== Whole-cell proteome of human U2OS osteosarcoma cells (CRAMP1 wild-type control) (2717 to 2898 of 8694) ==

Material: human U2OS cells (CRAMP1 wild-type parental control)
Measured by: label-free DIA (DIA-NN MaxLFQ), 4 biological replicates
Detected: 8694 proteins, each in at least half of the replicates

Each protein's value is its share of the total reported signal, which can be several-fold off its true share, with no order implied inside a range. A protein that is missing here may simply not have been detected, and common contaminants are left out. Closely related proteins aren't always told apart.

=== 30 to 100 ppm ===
ACTR10 (Actin-related protein 10); ADD3 (Gamma-adducin); ADPGK (ADP-dependent glucokinase); AGA (N(4)-(beta-N-acetylglucosaminyl)-L-asparaginase); AIFM2 (Ferroptosis suppressor protein 1); AKAP9 (A-kinase anchor protein 9); AKT1 (RAC-alpha serine/threonine-protein kinase); ALG1 (Chitobiosyldiphosphodolichol beta-mannosyltransferase); ANKHD1 (Ankyrin repeat and KH domain-containing protein 1); ANKRD28 (Serine/threonine-protein phosphatase 6 regulatory ankyrin repeat subunit A); ANO10 (Anoctamin-10); APPL1 (DCC-interacting protein 13-alpha); ARF5 (ADP-ribosylation factor 5); ARHGEF40 (Rho guanine nucleotide exchange factor 40); ARMC1 (Armadillo repeat-containing protein 1); ATXN3 (Ataxin-3); AVL9 (Late secretory pathway protein AVL9 homolog); B4GALT1 (Beta-1,4-galactosyltransferase 1); BAIAP2L1 (BAR/IMD domain-containing adapter protein 2-like 1); BAZ2B (Bromodomain adjacent to zinc finger domain protein 2B); BRCC3 (Lys-63-specific deubiquitinase BRCC36); BRD4 (Bromodomain-containing protein 4); BYSL (Bystin).
CARMIL2 (Capping protein, Arp2/3 and myosin-I linker protein 2); CCDC51 (Mitochondrial potassium channel); CD2BP2 (CD2 antigen cytoplasmic tail-binding protein 2); CDK7 (Cyclin-dependent kinase 7); CGGBP1 (CGG triplet repeat-binding protein 1); CMTR1 (Cap-specific mRNA (nucleoside-2'-O-)-methyltransferase 1); COL1A1 (Collagen alpha-1(I) chain); COPS7B (COP9 signalosome complex subunit 7b); CPD (Carboxypeptidase D); CSNK1D (Casein kinase I isoform delta); CUTC (Copper homeostasis protein cutC homolog); CYTH1 (Cytohesin-1); DAD1 (Dolichyl-diphosphooligosaccharide--protein glycosyltransferase subunit DAD1); DECR2 (Peroxisomal 2,4-dienoyl-CoA reductase [(3E)-enoyl-CoA-producing]); DIS3L2 (DIS3-like exonuclease 2); DLGAP4 (Disks large-associated protein 4); DNAJB11 (DnaJ homolog subfamily B member 11); DNAJB2 (DnaJ homolog subfamily B member 2); DOCK7 (Dedicator of cytokinesis protein 7); DSTN (Destrin); DZIP3 (E3 ubiquitin-protein ligase DZIP3); EIF2D (Eukaryotic translation initiation factor 2D); ELMO2 (Engulfment and cell motility protein 2).
ELOA (Elongin-A); ENKD1 (Enkurin domain-containing protein 1); EPDR1 (Mammalian ependymin-related protein 1); EXOC2 (Exocyst complex component 2); EXOSC5 (Exosome complex component RRP46); FANCI (Fanconi anemia group I protein); FLAD1 (FAD synthase); FTH1 (Ferritin heavy chain); GALNT16 (Polypeptide N-acetylgalactosaminyltransferase 16); GAN (Gigaxonin); GCC1 (GRIP and coiled-coil domain-containing protein 1); GGA2 (ADP-ribosylation factor-binding protein GGA2); GIGYF2 (GRB10-interacting GYF protein 2); GOLGB1 (Golgin subfamily B member 1); GOLPH3 (Golgi phosphoprotein 3); GOSR2 (Golgi SNAP receptor complex member 2); GPN1 (GPN-loop GTPase 1); GRWD1 (Glutamate-rich WD repeat-containing protein 1); GSTT2/GSTT2B (Glutathione S-transferase theta-2); GUSB (Beta-glucuronidase); HARS2 (Histidine--tRNA ligase, mitochondrial); HDAC6 (Protein deacetylase HDAC6); HDAC7 (Histone deacetylase 7).
HEMK2 (Methyltransferase HEMK2); HMOX1 (Heme oxygenase 1); ICMT (Protein-S-isoprenylcysteine O-methyltransferase); IDI1 (Isopentenyl-diphosphate Delta-isomerase 1); ITCH (E3 ubiquitin-protein ligase Itchy homolog); JMJD6 (Bifunctional arginine demethylase and lysyl-hydroxylase JMJD6); KIF1B (Kinesin-like protein KIF1B); KIFAP3 (Kinesin-associated protein 3); KPNA1 (Importin subunit alpha-5); LCLAT1 (Lysocardiolipin acyltransferase 1); LPCAT1 (Lysophosphatidylcholine acyltransferase 1); LRRFIP1 (Leucine-rich repeat flightless-interacting protein 1); LSR (Lipolysis-stimulated lipoprotein receptor); LUC7L3 (Luc7-like protein 3); MAD1L1 (Mitotic spindle assembly checkpoint protein MAD1); MAGED1 (Melanoma-associated antigen D1); MAP2K4 (Dual specificity mitogen-activated protein kinase kinase 4); MAP4K2 (Mitogen-activated protein kinase kinase kinase kinase 2); MAPKAPK3 (MAP kinase-activated protein kinase 3); MAPKAPK5 (MAP kinase-activated protein kinase 5); MCMBP (Mini-chromosome maintenance complex-binding protein); MED29 (Mediator of RNA polymerase II transcription subunit 29); METTL17 (Ribosome assembly protein METTL17, mitochondrial).
MFN1 (Mitofusin-1); MGME1 (Mitochondrial genome maintenance exonuclease 1); MOCS3 (Adenylyltransferase and sulfurtransferase MOCS3); MRPL18 (Large ribosomal subunit protein uL18m); MRPL43 (Large ribosomal subunit protein mL43); MT-CO1 (Cytochrome c oxidase subunit 1); NCBP1 (Nuclear cap-binding protein subunit 1); NCOR1 (Nuclear receptor corepressor 1); NDN (Necdin); NDUFA5 (NADH dehydrogenase [ubiquinone] 1 alpha subcomplex subunit 5); NIPSNAP2 (Protein NipSnap homolog 2); NIPSNAP3A (Protein NipSnap homolog 3A); NMI (N-myc-interactor); NPC1 (NPC intracellular cholesterol transporter 1); NUDT19 (Acyl-coenzyme A diphosphatase NUDT19); NUF2 (Kinetochore protein Nuf2); NUP62 (Nuclear pore glycoprotein p62); PDXDC1 (Pyridoxal-dependent decarboxylase domain-containing protein 1); PDZD11 (PDZ domain-containing protein 11); PHF6 (PHD finger protein 6); PIK3R4 (Phosphoinositide 3-kinase regulatory subunit 4); PIP4P1 (Type 1 phosphatidylinositol 4,5-bisphosphate 4-phosphatase); PIP5K1A (Phosphatidylinositol 4-phosphate 5-kinase type-1 alpha).
PLIN2 (Perilipin-2); PM20D2 (Xaa-Arg dipeptidase); POLR2K (DNA-directed RNA polymerases I, II, and III subunit RPABC4); POP1 (Ribonucleases P/MRP protein subunit POP1); PPFIBP1 (Liprin-beta-1); PPP1R18 (Phostensin); PPP1R8 (Nuclear inhibitor of protein phosphatase 1); PRKACB (cAMP-dependent protein kinase catalytic subunit beta); PRR11 (Proline-rich protein 11); PSMG1 (Proteasome assembly chaperone 1); PTPMT1 (Phosphatidylglycerophosphatase and protein-tyrosine phosphatase 1); PTRHD1 (Putative peptidyl-tRNA hydrolase PTRHD1); PTS (6-pyruvoyl tetrahydrobiopterin synthase); R3HCC1 (R3H and coiled-coil domain-containing protein 1); RDH14 (Retinol dehydrogenase 14); RFT1 (Man(5)GlcNAc(2)-PP-dolichol translocation protein RFT1); RHEB (GTP-binding protein Rheb); RPL37A (Large ribosomal subunit protein eL43); RPS28 (Small ribosomal subunit protein eS28); RTN4IP1 (NAD(P)H oxidoreductase RTN4IP1, mitochondrial); SARS2 (Serine--tRNA ligase, mitochondrial); SCYL1 (N-terminal kinase-like protein); SDAD1 (Protein SDA1 homolog).
SEC24A (Protein transport protein Sec24A); SHCBP1 (SHC SH2 domain-binding protein 1); SHKBP1 (SH3KBP1-binding protein 1); SIPA1 (Signal-induced proliferation-associated protein 1); SIRT1 (NAD-dependent protein deacetylase sirtuin-1); SKIC2 (Superkiller complex protein 2); SLAIN2 (SLAIN motif-containing protein 2); SLC27A1 (Long-chain fatty acid transport protein 1); SMARCB1 (SWI/SNF-related matrix-associated actin-dependent regulator of chromatin subfamily B member 1); SMPD4 (Sphingomyelin phosphodiesterase 4); SMYD3 (Histone-lysine N-methyltransferase SMYD3); SNUPN (Snurportin-1); SNX27 (Sorting nexin-27); SPATA33 (Spermatogenesis-associated protein 33); SPTY2D1 (Protein SPT2 homolog); STAT2 (Signal transducer and activator of transcription 2); STXBP2 (Syntaxin-binding protein 2); SUPV3L1 (ATP-dependent RNA helicase SUPV3L1, mitochondrial); TCF25 (Ribosome quality control complex subunit TCF25); TIMM17A (Mitochondrial import inner membrane translocase subunit Tim17-A); TIPRL (TIP41-like protein); TRAM1 (Translocating chain-associated membrane protein 1); TRAPPC4 (Trafficking protein particle complex subunit 4).
TRIM26 (Tripartite motif-containing protein 26); TRIP6 (Thyroid receptor-interacting protein 6); TUSC2 (Tumor suppressor candidate 2); TYW5 (tRNA wybutosine-synthesizing protein 5); UBE4A (Ubiquitin conjugation factor E4 A); UBQLN4 (Ubiquilin-4); UBXN7 (UBX domain-containing protein 7); UQCC1 (Ubiquinol-cytochrome c reductase complex assembly factor 1); VPS16 (Vacuolar protein sorting-associated protein 16 homolog); WASHC5 (WASH complex subunit 5); WDR12 (Ribosome biogenesis protein WDR12); WDR18 (WD repeat-containing protein 18); WFS1 (Wolframin); WRNIP1 (ATPase WRNIP1); YBX1 (Y-box-binding protein 1); YJU2 (Splicing factor YJU2); YTHDF2 (YTH domain-containing family protein 2); YWHAH (14-3-3 protein eta); ZMIZ2 (Zinc finger MIZ domain-containing protein 2); ZNHIT2 (Zinc finger HIT domain-containing protein 2); ZWINT (Outer kinetochore KNL1 complex subunit ZWINT).